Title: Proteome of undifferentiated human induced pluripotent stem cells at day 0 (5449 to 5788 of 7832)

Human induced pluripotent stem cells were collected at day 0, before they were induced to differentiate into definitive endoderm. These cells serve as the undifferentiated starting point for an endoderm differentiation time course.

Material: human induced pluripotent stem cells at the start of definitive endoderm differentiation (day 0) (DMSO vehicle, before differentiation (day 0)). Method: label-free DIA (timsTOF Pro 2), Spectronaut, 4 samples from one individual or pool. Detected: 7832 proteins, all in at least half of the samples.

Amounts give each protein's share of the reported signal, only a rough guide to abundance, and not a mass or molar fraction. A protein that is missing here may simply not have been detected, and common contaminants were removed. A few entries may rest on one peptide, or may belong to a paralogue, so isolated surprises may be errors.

Rank	Gene	Accession	Name	Abundance (ppm)	Seen in
5449	CAAP1	Q9H8G2	Caspase activity and apoptosis inhibitor 1	22	4/4
5450	STXBP4	Q6ZWJ1	Syntaxin-binding protein 4	22	4/4
5451	DHODH	Q02127	Dihydroorotate dehydrogenase (quinone), mitochondrial	22	4/4
5452	RAB11FIP1	Q6WKZ4	Rab11 family-interacting protein 1	22	4/4
5453	OSBPL2	Q9H1P3	Oxysterol-binding protein-related protein 2	22	4/4
5454	FBXL15	Q9H469	F-box/LRR-repeat protein 15	22	4/4
5455	DST	Q03001	Dystonin	22	4/4
5456	AFG1L	Q8WV93	AFG1-like ATPase	22	4/4
5457	DNAJC6	O75061	Auxilin	22	4/4
5458	RBMS2	Q15434	RNA-binding motif, single-stranded-interacting protein 2	22	4/4
5459	KIDINS220	Q9ULH0	Kinase D-interacting substrate of 220 kDa	22	4/4
5460	PAQR4	Q8N4S7	Progestin and adipoQ receptor family member 4	22	4/4
5461	MGAT1	P26572	Alpha-1,3-mannosyl-glycoprotein 2-beta-N-acetylglucosaminyltransferase	22	4/4
5462	RUFY3	Q7L099	Protein RUFY3	22	4/4
5463	CDK18	Q07002	Cyclin-dependent kinase 18	22	4/4
5464	ZC3H7B	Q9UGR2	Zinc finger CCCH domain-containing protein 7B	22	4/4
5465	PROSER1	Q86XN7	Proline and serine-rich protein 1	22	4/4
5466	EPS8L2	Q9H6S3	Epidermal growth factor receptor kinase substrate 8-like protein 2	22	4/4
5467	TRAM1	Q15629	Translocating chain-associated membrane protein 1	22	4/4
5468	NEFM	P07197	Neurofilament medium polypeptide	22	4/4
5469	IRAK1	P51617	Interleukin-1 receptor-associated kinase 1	22	4/4
5470	ROBO1	Q9Y6N7	Roundabout homolog 1	22	4/4
5471	POGLUT3	Q7Z4H8	Protein O-glucosyltransferase 3	22	4/4
5472	WDR13	Q9H1Z4	WD repeat-containing protein 13	22	4/4
5473	LACTB	P83111	Serine beta-lactamase-like protein LACTB, mitochondrial	22	4/4
5474	RPS6KA6	Q9UK32	Ribosomal protein S6 kinase alpha-6	22	4/4
5475	SCAF1	Q9H7N4	Splicing factor, arginine/serine-rich 19	22	4/4
5476	PEX11B	O96011	Peroxisomal membrane protein 11B	22	4/4
5477	ALG3	Q92685	Dol-P-Man:Man(5)GlcNAc(2)-PP-Dol alpha-1,3-mannosyltransferase	22	4/4
5478	FKBP7	Q9Y680	Peptidyl-prolyl cis-trans isomerase FKBP7	22	4/4
5479	SELENOK	Q9Y6D0	Selenoprotein K	22	4/4
5480	RAD51C	O43502	DNA repair protein RAD51 homolog 3	22	4/4
5481	COBL	O75128	Protein cordon-bleu	22	4/4
5482	URB1	O60287	Nucleolar pre-ribosomal-associated protein 1	22	4/4
5483	BLTP2	Q14667	Bridge-like lipid transfer protein family member 2	22	4/4
5484	CNRIP1	Q96F85	CB1 cannabinoid receptor-interacting protein 1	22	4/4
5485	SEPTIN8	Q92599	Septin-8	22	4/4
5486	ICE2	Q659A1	Little elongation complex subunit 2	22	4/4
5487	RBM38	Q9H0Z9	RNA-binding protein 38	22	4/4
5488	HSPA4L	O95757	Heat shock 70 kDa protein 4L	22	4/4
5489	ACTR8	Q9H981	Actin-related protein 8	22	4/4
5490	VPS13A	Q96RL7	Intermembrane lipid transfer protein VPS13A	22	4/4
5491	COQ3	Q9NZJ6	Ubiquinone biosynthesis O-methyltransferase, mitochondrial	22	4/4
5492	WBP2	Q969T9	WW domain-binding protein 2	22	4/4
5493	PLCD1	P51178	1-phosphatidylinositol 4,5-bisphosphate phosphodiesterase delta-1	22	4/4
5494	PLPPR3	Q6T4P5	Phospholipid phosphatase-related protein type 3	22	4/4
5495	SENP7	Q9BQF6	Sentrin-specific protease 7	22	4/4
5496	POP5	Q969H6	Ribonuclease P/MRP protein subunit POP5	22	4/4
5497	ZYG11B	Q9C0D3	Protein zyg-11 homolog B	22	4/4
5498	NUMB	P49757	Protein numb homolog	22	4/4
5499	ALKBH8	Q96BT7	tRNA (carboxymethyluridine(34)-5-O)-methyltransferase ALKBH8	22	4/4
5500	SMG9	Q9H0W8	Nonsense-mediated mRNA decay factor SMG9	22	4/4
5501	RYBP	Q8N488	RING1 and YY1-binding protein	22	4/4
5502	CTDNEP1	O95476	CTD nuclear envelope phosphatase 1	22	4/4
5503	TRAF3IP1	Q8TDR0	TRAF3-interacting protein 1	22	4/4
5504	TRIM59	Q8IWR1	Tripartite motif-containing protein 59	22	4/4
5505	INTS14	Q96SY0	Integrator complex subunit 14	22	4/4
5506	PCBD2	Q9H0N5	Pterin-4-alpha-carbinolamine dehydratase 2	22	4/4
5507	ZBED4	O75132	Zinc finger BED domain-containing protein 4	22	4/4
5508	SPECC1	Q5M775	Cytospin-B	22	4/4
5509	ITCH	Q96J02	E3 ubiquitin-protein ligase Itchy homolog	22	4/4
5510	CIT	O14578	Citron Rho-interacting kinase	22	4/4
5511	RXRB	P28702	Retinoic acid receptor RXR-beta	22	4/4
5512	MAN2A2	P49641	Alpha-mannosidase 2x	22	4/4
5513	SUDS3	Q9H7L9	Sin3 histone deacetylase corepressor complex component SDS3	22	4/4
5514	TRIO	O75962	Triple functional domain protein	22	4/4
5515	MEGF8	Q7Z7M0	Multiple epidermal growth factor-like domains protein 8	22	4/4
5516	MRPL35	Q9NZE8	Large ribosomal subunit protein bL35m	22	4/4
5517	PPP6R1	Q9UPN7	Serine/threonine-protein phosphatase 6 regulatory subunit 1	22	4/4
5518	ERGIC2	Q96RQ1	Endoplasmic reticulum-Golgi intermediate compartment protein 2	22	4/4
5519	VPS41	P49754	Vacuolar protein sorting-associated protein 41 homolog	22	4/4
5520	FKBP15	Q5T1M5	FK506-binding protein 15	22	4/4
5521	MMP7	P09237	Matrilysin	21	4/4
5522	UBR2	Q8IWV8	E3 ubiquitin-protein ligase UBR2	21	4/4
5523	LPCAT4	Q643R3	Lysophospholipid acyltransferase LPCAT4	21	4/4
5524	C1D	Q13901	Nuclear nucleic acid-binding protein C1D	21	4/4
5525	DCTN6	O00399	Dynactin subunit 6	21	4/4
5526	AMDHD2	Q9Y303	N-acetylglucosamine-6-phosphate deacetylase	21	4/4
5527	R3HDM4	Q96D70	R3H domain-containing protein 4	21	4/4
5528	PPM1E	Q8WY54	Protein phosphatase 1E	21	4/4
5529	IFT22	Q9H7X7	Intraflagellar transport protein 22 homolog	21	4/4
5530	JMJD1C	Q15652	Probable JmjC domain-containing histone demethylation protein 2C	21	4/4
5531	CBLB	Q13191	E3 ubiquitin-protein ligase CBL-B	21	4/4
5532	MMS22L	Q6ZRQ5	Protein MMS22-like	21	4/4
5533	HLCS	P50747	Biotin--protein ligase	21	4/4
5534	COMMD1	Q8N668	COMM domain-containing protein 1	21	4/4
5535	LAMTOR5	O43504	Ragulator complex protein LAMTOR5	21	4/4
5536	ATP2B4	P23634	Plasma membrane calcium-transporting ATPase 4	21	4/4
5537	NCOA2	Q15596	Nuclear receptor coactivator 2	21	4/4
5538	LONP2	Q86WA8	Lon protease homolog 2, peroxisomal	21	4/4
5539	LGALS1	P09382	Galectin-1	21	4/4
5540	CRYBG1	Q9Y4K1	Beta/gamma crystallin domain-containing protein 1	21	4/4
5541	ATAD2B	Q9ULI0	ATPase family AAA domain-containing protein 2B	21	4/4
5542	ALMS1	Q8TCU4	Centrosome-associated protein ALMS1	21	4/4
5543	PLXNA1	Q9UIW2	Plexin-A1	21	4/4
5544	PIGU	Q9H490	GPI-anchor transamidase component PIGU	21	4/4
5545	SKP2	Q13309	S-phase kinase-associated protein 2	21	4/4
5546	TRAPPC11	Q7Z392	Trafficking protein particle complex subunit 11	21	4/4
5547	TSR3	Q9UJK0	18S rRNA aminocarboxypropyltransferase	21	4/4
5548	MICOS10	Q5TGZ0	MICOS complex subunit MIC10	21	4/4
5549	GPATCH8	Q9UKJ3	G patch domain-containing protein 8	21	4/4
5550	CENPC	Q03188	Centromere protein C	21	4/4
5551	TSHZ3	Q63HK5	Teashirt homolog 3	21	4/4
5552	ME1	P48163	NADP-dependent malic enzyme	21	4/4
5553	PIP4P1	Q86T03	Type 1 phosphatidylinositol 4,5-bisphosphate 4-phosphatase	21	4/4
5554	RASSF7	Q02833	Ras association domain-containing protein 7	21	4/4
5555	CERS5	Q8N5B7	Ceramide synthase 5	21	4/4
5556	SLC25A21	Q9BQT8	Mitochondrial 2-oxodicarboxylate carrier	21	4/4
5557	TCF12	Q99081	Transcription factor 12	21	4/4
5558	CLDN7	O95471	Claudin-7	21	4/4
5559	MLLT1	Q03111	Protein ENL	21	4/4
5560	FHIP1B	Q8N612	FHF complex subunit HOOK-interacting protein 1B	21	4/4
5561	CLK2	P49760	Dual specificity protein kinase CLK2	21	4/4
5562	B3GALT6	Q96L58	Beta-1,3-galactosyltransferase 6	21	4/4
5563	MYBL2	P10244	Myb-related protein B	21	3/4
5564	BIRC3	Q13489	Baculoviral IAP repeat-containing protein 3	21	4/4
5565	SNTB1	Q13884	Beta-1-syntrophin	21	4/4
5566	COL4A3	Q01955	Collagen alpha-3(IV) chain	21	4/4
5567	ZBTB39	O15060	Zinc finger and BTB domain-containing protein 39	21	4/4
5568	STIM2	Q9P246	Stromal interaction molecule 2	21	4/4
5569	NR6A1	Q15406	Nuclear receptor subfamily 6 group A member 1	21	4/4
5570	MCCC1	Q96RQ3	Methylcrotonoyl-CoA carboxylase subunit alpha, mitochondrial	21	4/4
5571	OS9	Q13438	Protein OS-9	21	4/4
5572	MYO10	Q9HD67	Unconventional myosin-X	21	4/4
5573	GNPAT	O15228	Dihydroxyacetone phosphate acyltransferase	21	4/4
5574	NMT2	O60551	Glycylpeptide N-tetradecanoyltransferase 2	21	4/4
5575	NIPSNAP3A	Q9UFN0	Protein NipSnap homolog 3A	21	4/4
5576	TMEM126B	Q8IUX1	Complex I assembly factor TMEM126B, mitochondrial	21	4/4
5577	CHSY1	Q86X52	Chondroitin sulfate synthase 1	21	4/4
5578	HMGXB4	Q9UGU5	HMG domain-containing protein 4	21	4/4
5579	SHB	Q15464	SH2 domain-containing adapter protein B	21	3/4
5580	PLCL1	Q15111	Inactive phospholipase C-like protein 1	21	3/4
5581	PMAIP1	Q13794	Phorbol-12-myristate-13-acetate-induced protein 1	21	4/4
5582	LRRC1	Q9BTT6	Leucine-rich repeat-containing protein 1	21	4/4
5583	ZNF22	P17026	Zinc finger protein 22	21	4/4
5584	RAPGEF1	Q13905	Rap guanine nucleotide exchange factor 1	21	4/4
5585	ACAP1	Q15027	Arf-GAP with coiled-coil, ANK repeat and PH domain-containing protein 1	21	4/4
5586	STYX	Q8WUJ0	Serine/threonine/tyrosine-interacting protein	21	4/4
5587	NUF2	Q9BZD4	Kinetochore protein Nuf2	21	4/4
5588	PDLIM2	Q96JY6	PDZ and LIM domain protein 2	21	4/4
5589	VPS37C	A5D8V6	Vacuolar protein sorting-associated protein 37C	21	3/4
5590	ACOT11	Q8WXI4	Acyl-coenzyme A thioesterase 11	21	4/4
5591	ERVK-5	Q9HDB9	Endogenous retrovirus group K member 5 Gag polyprotein	21	4/4
5592	ARMH3	Q5T2E6	Armadillo-like helical domain-containing protein 3	21	4/4
5593	ALDH1A1	P00352	Aldehyde dehydrogenase 1A1	21	4/4
5594	C2CD4C	Q8TF44	C2 calcium-dependent domain-containing protein 4C	21	3/4
5595	NSMCE2	Q96MF7	E3 SUMO-protein ligase NSE2	21	4/4
5596	JMY	Q8N9B5	Junction-mediating and -regulatory protein	21	4/4
5597	ZNF318	Q5VUA4	Zinc finger protein 318	21	4/4
5598	WRN	Q14191	Bifunctional 3'-5' exonuclease/ATP-dependent helicase WRN	21	4/4
5599	FAM76A	Q8TAV0	Protein FAM76A	21	4/4
5600	KDSR	Q06136	3-ketodihydrosphingosine reductase	21	4/4
5601	PTPN13	Q12923	Tyrosine-protein phosphatase non-receptor type 13	21	4/4
5602	DPY19L1	Q2PZI1	Protein C-mannosyl-transferase DPY19L1	21	4/4
5603	GTF2A2	P52657	Transcription initiation factor IIA subunit 2	21	4/4
5604	CRYBB1	P53674	Beta-crystallin B1	21	4/4
5605	PCDHGA4	Q9Y5G9	Protocadherin gamma-A4	21	4/4
5606	G2E3	Q7L622	G2/M phase-specific E3 ubiquitin-protein ligase	21	4/4
5607	HMGCL	P35914	Hydroxymethylglutaryl-CoA lyase, mitochondrial	21	4/4
5608	PRSS8	Q16651	Prostasin	21	4/4
5609	RAP1GAP2	Q684P5	Rap1 GTPase-activating protein 2	21	4/4
5610	NKIRAS2	Q9NYR9	NF-kappa-B inhibitor-interacting Ras-like protein 2	21	4/4
5611	FBXO38	Q6PIJ6	F-box only protein 38	21	4/4
5612	RUFY2	Q8WXA3	RUN and FYVE domain-containing protein 2	21	4/4
5613	ABCD4	O14678	Lysosomal cobalamin transporter ABCD4	21	4/4
5614	MAN1A2	O60476	Mannosyl-oligosaccharide 1,2-alpha-mannosidase IB	21	4/4
5615	CCDC85C	A6NKD9	Coiled-coil domain-containing protein 85C	21	4/4
5616	POLR1F	Q3B726	DNA-directed RNA polymerase I subunit RPA43	21	4/4
5617	CEP44	Q9C0F1	Centrosomal protein of 44 kDa	21	4/4
5618	RND2	P52198	Rho-related GTP-binding protein RhoN	21	4/4
5619	GGNBP2	Q9H3C7	Gametogenetin-binding protein 2	21	4/4
5620	PIP4K2B	P78356	Phosphatidylinositol 5-phosphate 4-kinase type-2 beta	21	4/4
5621	FUCA2	Q9BTY2	Plasma alpha-L-fucosidase	21	4/4
5622	PRKRIP1	Q9H875	PRKR-interacting protein 1	21	4/4
5623	GTPBP8	Q8N3Z3	GTP-binding protein 8	21	4/4
5624	SAC3D1	A6NKF1	SAC3 domain-containing protein 1	21	4/4
5625	CRLS1	Q9UJA2	Cardiolipin synthase (CMP-forming)	21	4/4
5626	TJAP1	Q5JTD0	Tight junction-associated protein 1	21	4/4
5627	KLHL25	Q9H0H3	Kelch-like protein 25	21	4/4
5628	SEL1L3	Q68CR1	Protein sel-1 homolog 3	21	4/4
5629	RBM23	Q86U06	Probable RNA-binding protein 23	21	4/4
5630	SVBP	Q8N300	Small vasohibin-binding protein	21	4/4
5631	LARP6	Q9BRS8	La-related protein 6	21	4/4
5632	NEO1	Q92859	Neogenin	21	4/4
5633	USP3	Q9Y6I4	Ubiquitin carboxyl-terminal hydrolase 3	21	4/4
5634	NCEH1	Q6PIU2	Neutral cholesterol ester hydrolase 1	21	4/4
5635	SESTD1	Q86VW0	SEC14 domain and spectrin repeat-containing protein 1	21	4/4
5636	TSEN15	Q8WW01	tRNA-splicing endonuclease subunit Sen15	21	4/4
5637	PRPF39	Q86UA1	Pre-mRNA-processing factor 39	21	4/4
5638	RBP1	P09455	Retinol-binding protein 1	21	4/4
5639	SERPINE2	P07093	Glia-derived nexin	21	4/4
5640	UNC13B	O14795	Protein unc-13 homolog B	21	4/4
5641	RASSF8	Q8NHQ8	Ras association domain-containing protein 8	21	4/4
5642	NUCB2	P80303	Nucleobindin-2	21	4/4
5643	PTDSS2	Q9BVG9	Phosphatidylserine synthase 2	21	4/4
5644	STIM1	Q13586	Stromal interaction molecule 1	21	4/4
5645	PIK3CB	P42338	Phosphatidylinositol 4,5-bisphosphate 3-kinase catalytic subunit beta isoform	21	4/4
5646	UQCC3	Q6UW78	Ubiquinol-cytochrome-c reductase complex assembly factor 3	21	4/4
5647	CSPG4	Q6UVK1	Chondroitin sulfate proteoglycan 4	21	4/4
5648	NRM	Q8IXM6	Nurim	21	4/4
5649	XRN1	Q8IZH2	5'-3' exoribonuclease 1	21	4/4
5650	ZMIZ2	Q8NF64	Zinc finger MIZ domain-containing protein 2	21	4/4
5651	ATG2A	Q2TAZ0	Autophagy-related protein 2 homolog A	21	4/4
5652	DCX	O43602	Neuronal migration protein doublecortin	21	4/4
5653	VEZT	Q9HBM0	Vezatin	21	4/4
5654	RAB32	Q13637	Ras-related protein Rab-32	20	4/4
5655	FAT3	Q8TDW7	Protocadherin Fat 3	20	4/4
5656	LRCH4	O75427	Leucine-rich repeat and calponin homology domain-containing protein 4	20	4/4
5657	RNF14	Q9UBS8	E3 ubiquitin-protein ligase RNF14	20	4/4
5658	METTL8	Q9H825	tRNA N(3)-cytidine methyltransferase METTL8, mitochondrial	20	4/4
5659	GDE1	Q9NZC3	Glycerophosphodiester phosphodiesterase 1	20	4/4
5660	SRCAP	Q6ZRS2	Helicase SRCAP	20	4/4
5661	BLTP1	Q2LD37	Bridge-like lipid transfer protein family member 1	20	4/4
5662	FAR2	Q96K12	Fatty acyl-CoA reductase 2	20	4/4
5663	UGT3A2	Q3SY77	UDP-glucuronosyltransferase 3A2	20	4/4
5664	PGPEP1	Q9NXJ5	Pyroglutamyl-peptidase 1	20	4/4
5665	COCH	O43405	Cochlin	20	4/4
5666	DTWD2	Q8NBA8	tRNA-uridine aminocarboxypropyltransferase 2	20	4/4
5667	MTERF3	Q96E29	Transcription termination factor 3, mitochondrial	20	4/4
5668	C3orf38	Q5JPI3	Uncharacterized protein C3orf38	20	4/4
5669	KLRG2	A4D1S0	Killer cell lectin-like receptor subfamily G member 2	20	4/4
5670	MTFR1	Q15390	Mitochondrial fission regulator 1	20	4/4
5671	LRRC14	Q15048	Leucine-rich repeat-containing protein 14	20	4/4
5672	ZCCHC4	Q9H5U6	rRNA N(6)-adenosine-methyltransferase ZCCHC4	20	4/4
5673	MBD1	Q9UIS9	Methyl-CpG-binding domain protein 1	20	4/4
5674	ANKRD10	Q9NXR5	Ankyrin repeat domain-containing protein 10	20	4/4
5675	HTRA1	Q92743	Serine protease HTRA1	20	4/4
5676	KIAA1191	Q96A73	Putative monooxygenase p33MONOX	20	4/4
5677	CEP170B	Q9Y4F5	Centrosomal protein of 170 kDa protein B	20	4/4
5678	GABARAPL1	Q9H0R8	Gamma-aminobutyric acid receptor-associated protein-like 1	20	4/4
5679	NOTCH2	Q04721	Neurogenic locus notch homolog protein 2	20	4/4
5680	TBC1D1	Q86TI0	TBC1 domain family member 1	20	4/4
5681	MCAM	P43121	Cell surface glycoprotein MUC18	20	4/4
5682	PREB	Q9HCU5	Guanine nucleotide-exchange factor SEC12	20	4/4
5683	MRPL50	Q8N5N7	Large ribosomal subunit protein mL50	20	4/4
5684	AHCYL2	Q96HN2	Adenosylhomocysteinase 3	20	4/4
5685	RRAS	P10301	Ras-related protein R-Ras	20	4/4
5686	SLC27A6	Q9Y2P4	Long-chain fatty acid transport protein 6	20	4/4
5687	RHBDD3	Q9Y3P4	Rhomboid domain-containing protein 3	20	4/4
5688	PGAP4	Q9BRR3	GPI-N-acetylgalactosamine transferase PGAP4	20	4/4
5689	PPP1R1B	Q9UD71	Protein phosphatase 1 regulatory subunit 1B	20	4/4
5690	TCEAL8	Q8IYN2	Transcription elongation factor A protein-like 8	20	4/4
5691	PRMT6	Q96LA8	Protein arginine N-methyltransferase 6	20	4/4
5692	CAMK4	Q16566	Calcium/calmodulin-dependent protein kinase type IV	20	3/4
5693	TTC5	Q8N0Z6	Tetratricopeptide repeat protein 5	20	4/4
5694	MYO5A	Q9Y4I1	Unconventional myosin-Va	20	4/4
5695	FOXK2	Q01167	Forkhead box protein K2	20	4/4
5696	DIAPH3	Q9NSV4	Protein diaphanous homolog 3	20	4/4
5697	FNDC3A	Q9Y2H6	Fibronectin type-III domain-containing protein 3A	20	4/4
5698	MAFF	Q9ULX9	Transcription factor MafF	20	4/4
5699	SH3GL2	Q99962	Endophilin-A1	20	4/4
5700	CHST6	Q9GZX3	Carbohydrate sulfotransferase 6	20	4/4
5701	RESF1	Q9HCM1	Retroelement silencing factor 1	20	4/4
5702	METTL15	A6NJ78	12S rRNA N(4)-cytidine methyltransferase METTL15	20	4/4
5703	COG6	Q9Y2V7	Conserved oligomeric Golgi complex subunit 6	20	4/4
5704	CLSTN1	O94985	Calsyntenin-1	20	4/4
5705	ACAD9	Q9H845	Complex I assembly factor ACAD9, mitochondrial	20	4/4
5706	EEPD1	Q7L9B9	Endonuclease/exonuclease/phosphatase family domain-containing protein 1	20	4/4
5707	SHISA2	Q6UWI4	Protein shisa-2 homolog	20	4/4
5708	TNK1	Q13470	Non-receptor tyrosine-protein kinase TNK1	20	4/4
5709	HECTD4	Q9Y4D8	Probable E3 ubiquitin-protein ligase HECTD4	20	4/4
5710	SUPT7L	O94864	STAGA complex 65 subunit gamma	20	4/4
5711	ISG20L2	Q9H9L3	Interferon-stimulated 20 kDa exonuclease-like 2	20	4/4
5712	DTL	Q9NZJ0	Denticleless protein homolog	20	4/4
5713	SF3B5	Q9BWJ5	Splicing factor 3B subunit 5	20	4/4
5714	MRPL52	Q86TS9	Large ribosomal subunit protein mL52	20	4/4
5715	ICAM1	P05362	Intercellular adhesion molecule 1	20	4/4
5716	TTC38	Q5R3I4	Tetratricopeptide repeat protein 38	20	4/4
5717	DOHH	Q9BU89	Deoxyhypusine hydroxylase	20	4/4
5718	DTNB	O60941	Dystrobrevin beta	20	4/4
5719	FAM168B	A1KXE4	Myelin-associated neurite-outgrowth inhibitor	20	3/4
5720	ZNF770	Q6IQ21	Zinc finger protein 770	20	4/4
5721	MOCS3	O95396	Adenylyltransferase and sulfurtransferase MOCS3	20	4/4
5722	LIMD1	Q9UGP4	LIM domain-containing protein 1	20	4/4
5723	KBTBD11	O94819	Kelch repeat and BTB domain-containing protein 11	20	4/4
5724	CORO1A	P31146	Coronin-1A	20	4/4
5725	RAD51AP1	Q96B01	RAD51-associated protein 1	20	4/4
5726	DPY19L3	Q6ZPD9	Protein C-mannosyl-transferase DPY19L3	20	4/4
5727	MIIP	Q5JXC2	Migration and invasion-inhibitory protein	20	4/4
5728	MRPL3	P09001	Large ribosomal subunit protein uL3m	20	4/4
5729	ZNF592	Q92610	Zinc finger protein 592	20	4/4
5730	FMNL2	Q96PY5	Formin-like protein 2	20	4/4
5731	TMEM160	Q9NX00	Transmembrane protein 160	20	4/4
5732	ARHGAP8	P85298	Rho GTPase-activating protein 8	20	4/4
5733	KANK2	Q63ZY3	KN motif and ankyrin repeat domain-containing protein 2	20	4/4
5734	ELOA	Q14241	Elongin-A	20	4/4
5735	TTLL7	Q6ZT98	Tubulin polyglutamylase TTLL7	20	4/4
5736	CCNH	P51946	Cyclin-H	20	4/4
5737	MAPKAPK3	Q16644	MAP kinase-activated protein kinase 3	20	4/4
5738	TTF1	Q15361	Transcription termination factor 1	20	4/4
5739	LGALS3	P17931	Galectin-3	20	4/4
5740	AEBP1	Q8IUX7	Adipocyte enhancer-binding protein 1	20	4/4
5741	CA11	O75493	Carbonic anhydrase-related protein 11	20	4/4
5742	MMADHC	Q9H3L0	Cobalamin trafficking protein CblD	20	4/4
5743	GTF2H2/GTF2H2C	Q13888	General transcription factor IIH subunit 2	20	4/4
5744	TGFBR1	P36897	TGF-beta receptor type-1	20	4/4
5745	CHD2	O14647	Chromodomain-helicase-DNA-binding protein 2	20	4/4
5746	UBE2J2	Q8N2K1	Ubiquitin-conjugating enzyme E2 J2	20	4/4
5747	PACC1	Q9H813	Proton-activated chloride channel	20	4/4
5748	BAIAP2L1	Q9UHR4	BAR/IMD domain-containing adapter protein 2-like 1	20	4/4
5749	TAGLN3	Q9UI15	Transgelin-3	20	4/4
5750	PHLPP1	O60346	PH domain leucine-rich repeat-containing protein phosphatase 1	20	4/4
5751	CHCHD1	Q96BP2	Small ribosomal subunit protein mS37	20	4/4
5752	BICD1	Q96G01	Protein bicaudal D homolog 1	20	4/4
5753	SYNRG	Q9UMZ2	Synergin gamma	20	4/4
5754	CRTC1	Q6UUV9	CREB-regulated transcription coactivator 1	20	4/4
5755	PPL	O60437	Periplakin	20	4/4
5756	CDC7	O00311	Cell division cycle 7-related protein kinase	20	4/4
5757	FKRP	Q9H9S5	Ribitol 5-phosphate transferase FKRP	20	4/4
5758	KANSL2	Q9H9L4	KAT8 regulatory NSL complex subunit 2	20	4/4
5759	DHRS11	Q6UWP2	Dehydrogenase/reductase SDR family member 11	20	4/4
5760	HID1	Q8IV36	Protein HID1	20	4/4
5761	RCN3	Q96D15	Reticulocalbin-3	20	4/4
5762	ALS2	Q96Q42	Alsin	20	4/4
5763	DYSF	O75923	Dysferlin	20	4/4
5764	GCC1	Q96CN9	GRIP and coiled-coil domain-containing protein 1	20	4/4
5765	PEX6	Q13608	Peroxisomal ATPase PEX6	20	4/4
5766	NISCH	Q9Y2I1	Nischarin	20	4/4
5767	CDK13	Q14004	Cyclin-dependent kinase 13	20	4/4
5768	TM7SF3	Q9NS93	Transmembrane 7 superfamily member 3	20	4/4
5769	VWA5A	O00534	von Willebrand factor A domain-containing protein 5A	20	4/4
5770	KBTBD8	Q8NFY9	Kelch repeat and BTB domain-containing protein 8	20	4/4
5771	FZD7	O75084	Frizzled-7	20	4/4
5772	RALGAPA2	Q2PPJ7	Ral GTPase-activating protein subunit alpha-2	20	4/4
5773	SRGAP2	O75044	SLIT-ROBO Rho GTPase-activating protein 2	20	4/4
5774	EXOC6	Q8TAG9	Exocyst complex component 6	20	4/4
5775	ZNF691	Q5VV52	Zinc finger protein 691	20	4/4
5776	CORO2B	Q9UQ03	Coronin-2B	20	4/4
5777	ATPAF2	Q8N5M1	ATP synthase mitochondrial F1 complex assembly factor 2	20	4/4
5778	OMA1	Q96E52	Metalloendopeptidase OMA1, mitochondrial	20	4/4
5779	ZMAT4	Q9H898	Zinc finger matrin-type protein 4	20	4/4
5780	GGPS1	O95749	Geranylgeranyl pyrophosphate synthase	20	4/4
5781	TIMM29	Q9BSF4	Mitochondrial import inner membrane translocase subunit Tim29	20	4/4
5782	TAOK2	Q9UL54	Serine/threonine-protein kinase TAO2	20	4/4
5783	CCDC50	Q8IVM0	Coiled-coil domain-containing protein 50	20	4/4
5784	YIF1A	O95070	Protein YIF1A	20	4/4
5785	RASSF4	Q9H2L5	Ras association domain-containing protein 4	20	4/4
5786	IFT46	Q9NQC8	Intraflagellar transport protein 46 homolog	20	4/4
5787	TRAF5	O00463	TNF receptor-associated factor 5	20	4/4
5788	MOCOS	Q96EN8	Molybdenum cofactor sulfurase	20	4/4